**A8K492, cDNA FLJ76789, highly similar to Homo sapiens methionine-tRNA synthetase (MARS), mRNA in Homo sapiens**

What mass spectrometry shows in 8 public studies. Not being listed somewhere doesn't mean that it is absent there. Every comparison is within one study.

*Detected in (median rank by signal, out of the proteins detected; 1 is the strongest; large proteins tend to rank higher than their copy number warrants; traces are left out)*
T2 cells — rank 600 of 4700 (1 study)
hTERT-BJ-5ta fibroblasts — rank 520 of 2300 (1 study)
coronary artery smooth muscle cells — rank 800 of 3600 (2 studies, 760 to 840)
craniopharyngioma — rank 1200 of 5300 (1 study)
gingival fibroblasts (Homo sapiens with Human alphaherpesvirus 1) — rank 1200 of 5200 (1 study)

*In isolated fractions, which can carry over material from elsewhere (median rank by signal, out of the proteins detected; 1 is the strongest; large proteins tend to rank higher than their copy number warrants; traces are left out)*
RPE-1 cells, cell-derived extracellular matrix — rank 200 of 1200 (1 study)

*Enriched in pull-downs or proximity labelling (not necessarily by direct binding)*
anti-FLAG (FLAG-TCF7L1) pull-down vs IgG control [chromatin immunoprecipitates from doxycycline-induced human H9-TCF7L1 embryonic stem cells]: 7.5x (n=3)